== Escherichia coli dksA (RNA polymerase-binding transcription factor DksA) ==

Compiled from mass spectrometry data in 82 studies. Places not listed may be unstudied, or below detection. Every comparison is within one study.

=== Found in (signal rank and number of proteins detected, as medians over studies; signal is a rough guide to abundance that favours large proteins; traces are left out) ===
• cultured cells (Escherichia coli with Escherichia phage hildybeyeler) [no. 280 of 2400 (1 study)]
• adhered cells [no. 220 of 1000 (1 study)]
• cultured cells (Escherichia coli with Eggerthella lenta) [no. 260 of 1300 (1 study)]
• cultured cells (Escherichia coli with Escherichia virus T7) [no. 420 of 2700 (1 study)]
• cultured cells [no. 340 of 1700 (68 studies, middle half 230 to 450)]
• cultured cells (Escherichia coli with Piromyces finnis) [no. 400 of 1600 (1 study)]
• biofilm [no. 680 of 2100 (2 studies, 360 to 990)]

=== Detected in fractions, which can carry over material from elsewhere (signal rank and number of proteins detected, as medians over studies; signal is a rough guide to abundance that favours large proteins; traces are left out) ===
• cultured cells, cell surface [no. 140 of 700 (1 study)]
• cultured cells, soluble high molecular weight fraction [no. 240 of 1800 (1 study)]
• cultured cells, 20S particles [no. 200 of 1100 (1 study)]
• cultured cells, insoluble fraction [no. 330 of 1600 (2 studies, 320 to 350)]
• culture medium (Escherichia phage lambda with Escherichia coli) [no. 320 of 1500 (1 study)]
• cultured cells, soluble fraction [no. 430 of 2100 (1 study)]

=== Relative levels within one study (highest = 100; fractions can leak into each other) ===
• fractions of cultured cells: Tris-soluble fraction 100, Tris/Triton X-100-soluble fraction 8

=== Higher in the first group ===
• soft HA gel (44 Pa) vs stiffer HA gel (2 kPa) [Escherichia coli K-12 cells adhered for 3 h to hyaluronic acid hydrogels]: 1.6× (n=3)
• editing-deficient IleRS vs wild-type IleRS, both with clpB deletion and valine added [Escherichia coli K-12 cells]: 1.7× (n=4)
• editing-deficient IleRS vs wild-type IleRS, both with clpB deletion and norvaline added [Escherichia coli K-12 cells]: 1.6× (n=4)
• valine added vs no addition, editing-deficient IleRS with clpB deletion [Escherichia coli K-12 cells]: 1.6× (n=4)
• norvaline added vs no addition, editing-deficient IleRS with clpB deletion [Escherichia coli K-12 cells]: 1.6× (n=4)
• nitroxoline-resistant mutant M10 vs wild type [Escherichia coli ATCC 25922 grown to early stationary phase in Mueller-Hinton broth]: 1.6× (n=4)
• Resc4 expression vs natural metC expression [soluble fraction of E. coli delta metC cells grown in minimal medium to stationary phase]: 3.8× (n=3)
• 0.05 mM IPTG vs no IPTG, phaB plasmid [engineered E. coli strain MX203 cultures]: 1.6× (n=3)
• 0.5 mM IPTG vs no IPTG, phaB plasmid [engineered E. coli strain MX203 cultures]: 1.7× (n=3)
• EPEC-0 infection (2 h) vs uninfected [human SNU-C5 colorectal cancer cells]: 4× (n=2)
• EPEC-1 infection (2 h) vs uninfected [human SNU-C5 colorectal cancer cells]: 17× (n=2)
• EPEC-2 infection (2 h) vs uninfected [human SNU-C5 colorectal cancer cells]: 13× (n=2)
• EPEC-1 TirAA infection (2 h) vs uninfected [human SNU-C5 colorectal cancer cells]: 20× (n=2)

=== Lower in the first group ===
• periplasmic hGH production (DsbA signal peptide) vs empty vector [Escherichia coli W3110 Δrha cells carrying a rhamnose-inducible expression vector, grown in LB]: quantified only in empty vector (n=3)
• periplasmic hGH production (OmpA signal peptide) vs empty vector [Escherichia coli W3110 Δrha cells carrying a rhamnose-inducible expression vector, grown in LB]: 3× (n=3)
• periplasmic hGH production (PhoA signal peptide) vs empty vector [Escherichia coli W3110 Δrha cells carrying a rhamnose-inducible expression vector, grown in LB]: quantified only in empty vector (n=3)
• 5x rnpA49 amplification vs rnpA49 parent, both at 30 C [Escherichia coli K-12 MG1655 cultures]: 1.5× (n=2)
• 5x rnpA49 amplification vs rnpA49 parent, both at 40 C [Escherichia coli K-12 MG1655 cultures]: 1.4× (n=2)
• 0.45 mM glyphosate from start (chronic) vs vehicle control [Escherichia coli K-12 MG1655 cultures in minimal medium]: 1.5× (n=3)
• 0.95 mM glyphosate from start (chronic) vs vehicle control [Escherichia coli K-12 MG1655 cultures in minimal medium]: 1.6× (n=3)
• evolved K4Me1 vs K4e parental strain, during mevalonate production [engineered formatotrophic Escherichia coli K4 strains carrying the mevalonate pathway plasmid]: 1.7× (n=4)
• stationary phase (22 h) vs exponential phase (3 h) [Escherichia coli BLR(DE3) cells grown in Luria Bertani broth]: 3.9× (n=5)

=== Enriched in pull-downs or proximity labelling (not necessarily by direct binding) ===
• RpoB-SPA pull-down vs untagged K12 mock pull-down [anti-FLAG pull-downs from Escherichia coli K12 lysate with TEV elution]: 5.9× (n=3, technical repeats)
• RpoC-3xFLAG pull-down vs no-FLAG control pull-down [anti-FLAG pull-downs from formaldehyde-crosslinked Escherichia coli MG1655 cultures]: 9.8× (n=3)

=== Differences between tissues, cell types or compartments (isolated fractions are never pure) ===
• Tris/Triton X-100-soluble fraction vs Tris-soluble fraction [Escherichia coli K-12 MG1655 cells grown in LB to early stationary phase]: 8.8× lower (n=3)